# Schizosaccharomyces pombe cul1 (Cullin-1) [O13790]

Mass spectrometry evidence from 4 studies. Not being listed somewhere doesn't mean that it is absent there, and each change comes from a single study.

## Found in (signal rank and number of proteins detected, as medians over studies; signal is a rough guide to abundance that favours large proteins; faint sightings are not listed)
- cultured cells  rank 1600 of 3000 (2 studies, 1500 to 1700)

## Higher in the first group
- thiamine (6 h, slp1 repression) vs 0 h [fission yeast p41-nmt1:slp1 cells grown in EMM]: 1.7× (n=4)
- phosphate-free medium for 4 h vs before starvation [Schizosaccharomyces pombe whole-cell lysates]: 1.4×
- phosphate-free medium for 8 h vs before starvation [Schizosaccharomyces pombe whole-cell lysates]: 1.6×
- phosphate-free medium for 12 h vs before starvation [Schizosaccharomyces pombe whole-cell lysates]: 1.8×
- phosphate-free medium for 24 h vs before starvation [Schizosaccharomyces pombe whole-cell lysates]: 1.9×